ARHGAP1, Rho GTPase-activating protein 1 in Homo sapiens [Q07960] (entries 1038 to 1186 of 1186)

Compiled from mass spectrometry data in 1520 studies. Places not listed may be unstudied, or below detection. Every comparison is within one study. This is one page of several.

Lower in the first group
conditioned medium of human DiFi colorectal cancer cells | 3D bioreactor vs 2D plate culture, supermeres | 4.6x (n=3)
frontal cortex tissue homogenates from human donors | cerebral amyloid angiopathy vs non-demented controls (Braak 0-3) | 1.7x (n=5)
human HEK293T cells | miR-34a vs negative control siRNA | 1.6x (n=5)
human HEK293T cells | abasic-modified miR-34a vs negative control siRNA | 1.6x (n=5)
human HT-1080 fibrosarcoma cells | miR-940 overexpression vs control pre-miR transfection | 4x (n=4)
human HT-29 colorectal adenocarcinoma cells | 25 µM mitragynine (24 h) vs DMSO vehicle | 1.5x (n=5)
human HT-29 colorectal adenocarcinoma cells | 50 µM mitragynine (24 h) vs DMSO vehicle | 1.6x (n=5)
H9 human embryonic stem cells differentiating into induced neurons by NGN2 induction | day 2 vs day 0 of neuronal differentiation | 1.3x (n=2)
H9 human embryonic stem cells differentiating into induced neurons by NGN2 induction | day 4 vs day 0 of neuronal differentiation | 1.7x (n=2)
H9 human embryonic stem cells differentiating into induced neurons by NGN2 induction | day 6 vs day 0 of neuronal differentiation | 2x (n=2)
H9 human embryonic stem cells differentiating into induced neurons by NGN2 induction | day 8 vs day 0 of neuronal differentiation | 1.7x (n=2); this study has 2 more such comparisons
human iPSC-derived NGN2-induced glial-free excitatory neurons (igNeurons) differentiated from iPSCs | 9 days of differentiation vs undifferentiated iPSCs | 1.6x (n=3)
human induced pluripotent stem cells 201B7 vs human dermal fibroblasts HDF1388 in culture | iPSC 201B7 vs parental dermal fibroblasts | 3.1x (n=3)
infrarenal abdominal aorta tissue from human adults | aneurysm tissue without thrombus vs control aorta | 2.2x (n=5)
human KOLF2.1J iPSCs differentiated into neurons in culture | day 3 of neuronal differentiation vs undifferentiated iPSCs | 1.9x (n=5)
human KOLF2.1J iPSCs differentiated into neurons in culture | day 7 of neuronal differentiation vs undifferentiated iPSCs | 2.2x (n=5)
human KOLF2.1J iPSCs differentiated into neurons in culture | day 10 of neuronal differentiation vs undifferentiated iPSCs | 1.6x (n=5)
human KOLF2.1J iPSCs differentiated into neurons in culture | day 14 of neuronal differentiation vs undifferentiated iPSCs | 1.8x (n=5); this study has 2 more such comparisons
human NGN3-inducible iPSC-derived neurons (NGN3m line) differentiated in culture | day 5 vs day 0 of doxycycline-induced NGN3 differentiation | 1.9x (n=3)
human Ff-I01 iPSCs differentiated into hepatocyte-like cells in 2D culture | day 4 of differentiation vs day 0 iPSCs | 1.4x (n=2)
human Ff-I01 iPSCs differentiated into hepatocyte-like cells in 2D culture | day 7 of differentiation vs day 0 iPSCs | 2x (n=3)
human Ff-I01 iPSCs differentiated into hepatocyte-like cells in 2D culture | day 9 of differentiation vs day 0 iPSCs | 1.9x (n=3)
human Ff-I01 iPSCs differentiated into hepatocyte-like cells in 2D culture | day 11 of differentiation vs day 0 iPSCs | 2.2x (n=3); this study has 3 more such comparisons
monocyte-derived myeloid cells from healthy human blood donors vs monocytes from healthy human blood donors | M1 macrophages vs monocytes | 2.5x (n=3)
monocyte-derived myeloid cells from healthy human blood donors vs monocytes from healthy human blood donors | M2 macrophages vs monocytes | 2x (n=3)
human MKL-1 Merkel cell carcinoma cells | TA shRNA knockdown vs wild type (10 days) | 1.7x (n=3)
neural progenitor cells differentiated from human induced pluripotent stem cells vs human induced pluripotent stem cells | neural progenitor cells vs pluripotent stem cells | 2.1x (n=6)
human induced pluripotent stem cell-derived retinal pigment epithelium monolayers | 48 h after enzymatic dissociation vs undissociated monolayer | 1.4x (n=3)
in vitro differentiated human SGBS adipocytes | rosiglitazone vs DMSO (8 days) | 1.5x (n=3)
full-thickness skin biopsies from leg wounds of healthy older adults | 2 days after wounding vs 1 day after wounding | 1.4x (n=14)
formalin-fixed paraffin-embedded soft tissue sarcoma tumours from patients | synovial sarcoma vs undifferentiated pleomorphic sarcoma | 2.1x (n=8)
in vitro stimulated primary human T cells | chronic vs acute stimulation at day 6 | 1.8x (n=3)
in vitro stimulated primary human T cells | chronic vs acute stimulation at day 8 | 2.4x (n=3)

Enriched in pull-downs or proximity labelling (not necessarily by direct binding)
streptavidin pull-downs from human 16HBE bronchial epithelial cells | CAR-BirA BioID vs control construct | 160x (n=4)
streptavidin pull-downs from human A2780 ovarian cancer cells expressing mycBirA* | mycBirA*-Rab11a vs mycBirA* alone | quantified only in Rab11a (n=4)
streptavidin pull-downs from human A2780 ovarian cancer cells expressing mycBirA* | mycBirA*-Rab25 vs mycBirA* alone | quantified only in Rab25 (n=4)
anti-HA immunoprecipitates from human ARPE19 cells with doxycycline-inducible CLN3-HA | CLN3-HA pull-down in complete medium vs control pull-down | 6.3x (n=3)
anti-HA immunoprecipitates from human ARPE19 cells with doxycycline-inducible CLN3-HA | CLN3-HA pull-down under starvation vs control pull-down | 5.7x (n=3)
human cerebrospinal fluid peptides in the flow-through of mixed-mode anion exchange glycopeptide enrichment | nanoparticle set A enrichment vs no nanoparticles | quantified only in Nanoparticle A (n=2)
human cerebrospinal fluid peptides in the flow-through of mixed-mode anion exchange glycopeptide enrichment | nanoparticle set B enrichment vs no nanoparticles | quantified only in Nanoparticle B (n=2)
streptavidin pull-downs from human cells expressing MyrPalm-BirA* | biotin vs no biotin in MyrPalm-BirA* cells | quantified only in MyrPalm plus biotin (n=4)
streptavidin pull-downs from human cells expressing MyrPalm-BirA* vs streptavidin pull-downs from human cells expressing BirA* | MyrPalm-BirA* with biotin vs non-targeted BirA* | quantified only in MyrPalm plus biotin (n=3)
APEX2 proximity-labelling streptavidin pull-downs from human HEK293 Flp-In T-REx cells | APEX2-ULK1 vs APEX2 alone, both with non-targeting siRNA | 3.7x (n=3)
APEX2 proximity-labelling streptavidin pull-downs from human HEK293 Flp-In T-REx cells | APEX2-ULK1 vs APEX2 alone, both with FIP200 siRNA | 2.7x (n=3)
antibody-guided proximity-labeling pull-downs from human HEK293T cells | anti-SSBP1 antibody vs control IgG | 6x (n=3)
streptavidin pull-downs of APEX2-labelled proteins from human HEK293T cells expressing APEX2 fusion constructs | wild-type ZFP36L1-APEX2 pull-down vs GFP-APEX2 control | 2.8x (n=3)
nuclear extracts of human embryonic stem cell-derived retinal pigmented epithelium (hES-RPE) cells | BRG1 immunoprecipitation vs IgG control | quantified only in BRG1 IP (n=3)
streptavidin pull-downs of biotinylated proteins from human HMC-1.2 mast cell leukemia cells expressing IRE1α-TurboID vs streptavidin pull-downs of biotinylated proteins from human HMC-1.2 mast cell leukemia cells expressing V5-TurboID | IRE1α-TurboID vs V5-TurboID control, both with DMSO | 7.6x (n=3)
streptavidin pull-downs of biotinylated proteins from human HMC-1.2 mast cell leukemia cells expressing IRE1α-TurboID vs streptavidin pull-downs of biotinylated proteins from human HMC-1.2 mast cell leukemia cells expressing V5-TurboID | IRE1α-TurboID vs V5-TurboID control, both with tunicamycin | 5.4x (n=3)
streptavidin pull-downs of biotinylated proteins from human HMC-1.2 mast cell leukemia cells expressing IRE1β-TurboID vs streptavidin pull-downs of biotinylated proteins from human HMC-1.2 mast cell leukemia cells expressing V5-TurboID | IRE1β-TurboID vs V5-TurboID control, both with DMSO | 5x (n=3)
streptavidin pull-downs of biotinylated proteins from human HMC-1.2 mast cell leukemia cells expressing IRE1β-TurboID vs streptavidin pull-downs of biotinylated proteins from human HMC-1.2 mast cell leukemia cells expressing V5-TurboID | IRE1β-TurboID vs V5-TurboID control, both with tunicamycin | 3.5x (n=3)
streptavidin pull-downs of biotinylated proteins from human MRC-5/hTERT lung fibroblasts expressing TurboID fusions | IFNAR1-TurboID vs Lyn11-GFP-TurboID, no IFN-α2 | 5.4x (n=2)
streptavidin pull-downs of biotinylated proteins from human MRC-5/hTERT lung fibroblasts expressing TurboID fusions | IFNAR1-TurboID vs Lyn11-GFP-TurboID, both with IFN-α2 for 20 min | 5.4x (n=3)
streptavidin pull-downs of biotinylated proteins from human MRC-5/hTERT lung fibroblasts expressing TurboID fusions | IFNAR1-TurboID vs Lyn11-GFP-TurboID, both with IFN-α2 for 60 min | 4.9x (n=3)
anti-MFN2 immunoprecipitations from human MShef11 embryonic stem cells vs anti-IgG control immunoprecipitations from human MShef11 embryonic stem cells | MFN2 pull-down vs IgG control pull-down, in wild-type cells | 2.6x (n=3)
streptavidin pull-downs from a human pancreatic cell line (KP4, Suit-2 or h6c7) expressing BirA* constructs | BirA*-KRasG12V pull-down vs BirA* alone, cells on plastic dishes | 9.2x (n=3)
BioID proximity-labelled proteins from human T-REx HEK293 cells | NS4A BioID vs negative control | 19x (n=4)
APEX2 proximity-labelling streptavidin pull-downs from human U2OS Flp-In T-REx cells expressing mitochondria-anchored FRB-FIS1 | APEX2-ULK1 wild type vs APEX2 alone, both tethered to mitochondria | 4.7x (n=3)
streptavidin pull-downs of biotinylated proteins from human umbilical vein endothelial cells (HUVEC) | Rab3b-APEX2 pull-down vs NES-APEX2 pull-down | 2.2x (n=3)

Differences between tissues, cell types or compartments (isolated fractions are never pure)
Homo sapiens | embryonal carcinoma cells vs foreskin fibroblasts | 3.3x lower (n=3)
guanidine-HCl extracts of thoracic aortic aneurysm tissue from patients | anion exchange late peak vs protein extract | 1.7x higher (n=4)
guanidine-HCl extracts of thoracic aortic aneurysm tissue from patients | anion exchange early peak vs protein extract | 1.9x higher (n=3)
extracellular vesicles isolated by density gradient from postmortem brain tissue of individuals with Alzheimer's disease | density fraction 4 (endo-lysosomal-enriched EVs) vs fraction 1 (plasma membrane-enriched EVs) | 3.3x higher (n=8)
extracellular vesicles isolated by density gradient from postmortem brain tissue of individuals with Alzheimer's disease | density fraction 8 vs fraction 1 | 4.3x higher (n=5)
archival FFPE triple-negative breast cancer tissue, laser-microdissected cellular neighborhoods | immune-enriched vs tumor-enriched cellular neighborhood | 1.5x higher (n=4)
Homo sapiens culture medium | CAF secretome vs colorectal cancer cell secretome | 1.3x higher (n=9)
Homo sapiens | cancer-associated fibroblasts vs cancer cell lines | 2.4x higher (n=3)
Homo sapiens cardiac progenitor cells extracellular vesicles | P1 subpopulation vs unfractionated bulk sEVs | 1.9x lower (n=4)
Homo sapiens CD4+ T cells | nucleus vs cytosol, resting cells | 4x lower (n=3)
Homo sapiens CD4+ T cells | membrane/organelle fraction vs cytosol, resting cells | 3x lower (n=3)
Homo sapiens | embryonic stem cells vs foreskin fibroblasts | 4.2x lower (n=3)
laser-microdissected epithelial cells from human fallopian tube lesions and high-grade serous carcinoma | FOXJ1-positive vs FOXJ1-negative epithelium | 1.8x lower (n=25)
Homo sapiens | fibroblastic focus vs adjacent alveoli | 1.8x higher (n=6)
laser-capture microdissected formalin-fixed lung tissue from humans | fibroblastic foci vs IPF alveoli | 4.2x higher (n=12)
Homo sapiens | fibroblasts vs iPSCs | 2.3x higher (n=3)
Homo sapiens | foreskin fibroblasts vs H9 embryonic stem cells | 2x higher (n=3)
Homo sapiens | foreskin fibroblasts vs HS980 embryonic stem cells | 2.1x higher (n=3)
Homo sapiens foreskin fibroblasts | nuclear vs cytoplasmic fraction, mock-infected | 7.5x lower (n=3)
Homo sapiens | tumor cell regions vs cancer-associated fibroblast regions | 1.8x lower (n=3)
Homo sapiens HEK293F cells | nuclear fraction vs cytoplasmic fraction | 7x lower (n=4)
human HEK293T cells expressing cleavable epitope-tagged REEP5 | microsomes vs cell lysate | 1.8x higher (n=3)
Homo sapiens | hepatic stellate cells vs hepatocytes | 6.5x higher (n=3)
Homo sapiens | Huh-7 Lunet hepatoma cells vs HEK293 cells | 2.1x higher (n=4)
Homo sapiens | hiPS cells vs HEK293 cells, both carrying inducible KRAB-dCas9 | 2.9x higher (n=3)
Homo sapiens | KURAMOCHI vs CAOV3 cells | 2x higher (n=6)
Homo sapiens | liver sinusoidal endothelial cells vs hepatocytes | 2.8x higher (n=3)
Homo sapiens | low-density vs normal-density neutrophils, both from G-CSF-treated donors | 1.7x lower (n=6)
laser-microdissected formalin-fixed paraffin-embedded lung sections from people with idiopathic pulmonary fibrosis | blood vessels vs alveoli | 2.6x higher (n=3)
Homo sapiens | MCF-7 vs HEK293 cells | 4.3x higher (n=3)
Homo sapiens | monocytes vs CD8+ T cells | 3.6x higher (n=4)
human neural stem cells | nucleus vs whole cell input | 2.6x lower (n=4)
human neural stem cells | nucleus vs cytosol | 3.2x lower (n=4)
Homo sapiens | islets vs exocrine tissue, non-pregnant | 2.6x higher (n=6)
Homo sapiens | stroma vs tumor epithelium | 1.8x higher (n=15)
Homo sapiens | RKO cells vs iPSCs | 1.7x lower (n=3)
Homo sapiens | SCC-25 cells vs HSC-6 cells | 3.6x higher (n=3)

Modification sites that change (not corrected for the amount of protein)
K80 ubiquitylation (GlyGly on lysine) (Q07960): left atrial appendage tissue of patients undergoing cardiac valve surgery | atrial fibrillation vs sinus rhythm | 1.8x higher (n=3)
S223 phosphorylation (Q07960): human BL-2 Burkitt lymphoma cells | 30 min anti-IgM stimulation vs unstimulated, both with DMSO solvent | 2.2x lower (n=2)
S223 phosphorylation (Q07960): human cardiac myocytes (HCM) in culture | 10% serum (10 min) vs untreated | 6.2x lower (n=4)
S223 phosphorylation (Q07960): human OVCAR5 ovarian cancer cells | cisplatin for 24 h vs untreated, V5-CT45 cells | 2.2x lower (n=4)
S223 phosphorylation (Q07960): human retinal pigment epithelial cells | USP7 inhibitor (2 h) vs untreated | 1.5x lower (n=3)
S223 phosphorylation (Q07960): human retinal pigment epithelial cells | USP7 inhibitor (4 h) vs untreated | 2x lower (n=2)
S27 phosphorylation (Q07960): human liver cancer cells | PIM3 overexpression vs control | 2.1x higher (n=3)
S27 phosphorylation (Q07960): human PANC-1 pancreatic carcinoma cells | vvDD-IL2 vaccinia virus infection vs mock | 1.9x lower (n=4)
S27 phosphorylation (Q07960): human retinal pigment epithelial cells | USP7 inhibitor (2 h) vs untreated | 1.5x higher (n=3)
S27 phosphorylation (Q07960): human retinal pigment epithelial cells | okadaic acid vs untreated | 2.3x higher (n=3)
S27 phosphorylation (Q07960): CMAS knockout THP-1 macrophages stimulated with LPS | lipid-tethered Siglec-9 glycopolypeptide vs vehicle, both with LPS for 5 min | 2x higher (n=3)
S35 phosphorylation (Q07960): human PANC-1 pancreatic carcinoma cells | vvDD-IL2 vaccinia virus infection vs mock | 2.2x higher (n=4)
S47 phosphorylation (Q07960): washed blood platelets from healthy adult volunteers | CRP-XL (10 µg/ml, 5 min) vs resting | 1.6x lower (n=5)
S47 phosphorylation (Q07960): human foreskin fibroblast HFF-1 cells | monkeypox virus infection (24 h) vs mock | quantified only in MPXV 24 h (n=5)
S47 phosphorylation (Q07960): human RPE1 epithelial cells | DYRK1B-SFB overexpression (doxycycline, 36 h) vs DYRK1B control line | 1.6x higher (n=2)
S47 phosphorylation (Q07960): differentiated human SGBS adipocytes at day 12 | 2 µM rosiglitazone vs solvent control | 2.9x higher (n=4)
S47 phosphorylation (Q07960): differentiated human SGBS adipocytes at day 12 vs human SGBS preadipocytes | differentiated adipocytes (solvent) vs preadipocytes | 2.9x lower (n=4)
S47 phosphorylation (Q07960): orthotopic xenograft tumours of human HPAF-II pancreatic cancer cells in NSG mice | ETC-159 (56 h) vs vehicle | 2.4x higher (n=5)
S49 phosphorylation (Q07960): washed blood platelets from healthy adult volunteers | CRP-XL (10 µg/ml, 5 min) vs resting | 1.8x higher (n=5)
S49 phosphorylation (Q07960): human HCT116 cells | Salmonella infection (2 h) vs uninfected | 2.1x higher (n=3)
S49 phosphorylation (Q07960): human HCT116 cells | Salmonella infection for 2 h vs 30 min | 2x higher (n=3)
S49 phosphorylation (Q07960): human RPE1 epithelial cells | DYRK1B-SFB overexpression (doxycycline, 36 h) vs DYRK1B control line | 1.5x higher (n=2)
S49 phosphorylation (Q07960): differentiated human SGBS adipocytes at day 12 | 2 µM rosiglitazone vs solvent control | 1.6x lower (n=4)
S50 phosphorylation (Q07960): human 59M ovarian cancer cells | CT45 siRNA vs control siRNA, untreated | 4.2x higher (n=4)
S50 phosphorylation (Q07960): human 59M ovarian cancer cells | CT45 siRNA vs control siRNA, carboplatin | 3x higher (n=4)
S50 phosphorylation (Q07960): human cardiac myocytes (HCM) in culture | 10% serum (10 min) vs untreated | 70x lower (n=4)
S50 phosphorylation (Q07960): human HCT116 cells | Salmonella infection (2 h) vs uninfected | 1.9x higher (n=3)
S50 phosphorylation (Q07960): human HCT116 cells | Salmonella infection for 2 h vs 30 min | 2.1x higher (n=3)
S50 phosphorylation (Q07960): human foreskin fibroblast HFF-1 cells | monkeypox virus infection (12 h) vs mock | 2.1x higher (n=5)
S50 phosphorylation (Q07960): human foreskin fibroblast HFF-1 cells | monkeypox virus infection (24 h) vs mock | 4.3x higher (n=5)
S50 phosphorylation (Q07960): differentiated human SGBS adipocytes at day 12 | 2 µM rosiglitazone vs solvent control | 1.7x lower (n=4)
S50 phosphorylation (Q07960): orthotopic xenograft tumours of human HPAF-II pancreatic cancer cells in NSG mice | ETC-159 (56 h) vs vehicle | 2.2x higher (n=5)
S51 phosphorylation (Q07960): human 5637 bladder cancer cells | hypoxia and glucose deprivation vs normoxia and glucose-replete | 2.1x higher (n=3)
S51 phosphorylation (Q07960): human 59M ovarian cancer cells | CT45 siRNA vs control siRNA, untreated | 3.1x higher (n=4)
S51 phosphorylation (Q07960): human 59M ovarian cancer cells | CT45 siRNA vs control siRNA, carboplatin | 2x higher (n=4)
S51 phosphorylation (Q07960): human A549-ACE2 cells | SARS-CoV-2 infection (24 h) vs mock | 9.9x higher (n=3)
S51 phosphorylation (Q07960): washed blood platelets from healthy adult volunteers | CRP-XL (10 µg/ml, 5 min) vs resting | 1.6x higher (n=5)
S51 phosphorylation (Q07960): human NCI-H358 lung cancer cells | MRTX1257 (72 h) vs DMSO | 1.3x lower (n=4)
S51 phosphorylation (Q07960): human HCT116 cells | Salmonella infection (30 min) vs uninfected | 1.5x higher (n=3)
S51 phosphorylation (Q07960): human HCT116 cells | Salmonella infection (2 h) vs uninfected | 1.8x higher (n=3)
S51 phosphorylation (Q07960): left ventricle myocardium of adult humans | advanced heart failure vs non-failing control | 2.3x higher (n=8)
S51 phosphorylation (Q07960): human foreskin fibroblast HFF-1 cells | monkeypox virus infection (12 h) vs mock | 1.7x higher (n=5)
S51 phosphorylation (Q07960): human foreskin fibroblast HFF-1 cells | monkeypox virus infection (24 h) vs mock | 4.1x higher (n=5)
S51 phosphorylation (Q07960): human MIA PaCa-2 pancreatic cancer cells | MRTX1257 (24 h) vs DMSO | 1.3x lower (n=4)
S51 phosphorylation (Q07960): human OE19 oesophageal adenocarcinoma cells | lapatinib (24 h) vs DMSO | 2.1x lower (n=3)
S51 phosphorylation (Q07960): human OVCAR5 ovarian cancer cells | cisplatin for 24 h vs untreated, V5-CT45 cells | 1.5x lower (n=4)
S51 phosphorylation (Q07960): human retinal pigment epithelial cells | USP7 inhibitor (2 h) vs untreated | 1.7x higher (n=3)
S51 phosphorylation (Q07960): human retinal pigment epithelial cells | USP7 inhibitor (4 h) vs untreated | 1.8x higher (n=2)
S51 phosphorylation (Q07960): human RPE1 epithelial cells | DYRK1B-SFB overexpression (doxycycline, 36 h) vs DYRK1B control line | 2x higher (n=2)
S51 phosphorylation (Q07960): differentiated human SGBS adipocytes at day 12 vs human SGBS preadipocytes | differentiated adipocytes (solvent) vs preadipocytes | 5.4x lower (n=4)
S51 phosphorylation (Q07960): CMAS knockout THP-1 macrophages stimulated with LPS | lipid-tethered Siglec-9 glycopolypeptide vs vehicle, both with LPS for 5 min | 2.6x higher (n=3)
S51 phosphorylation (Q07960): human WTC11 induced pluripotent stem cells in pluripotency medium | hypertonic shock for 5 min vs untreated control | 3.7x higher (n=4)
S51 phosphorylation (Q07960): orthotopic xenograft tumours of human HPAF-II pancreatic cancer cells in NSG mice | ETC-159 (56 h) vs vehicle | 2.1x higher (n=5)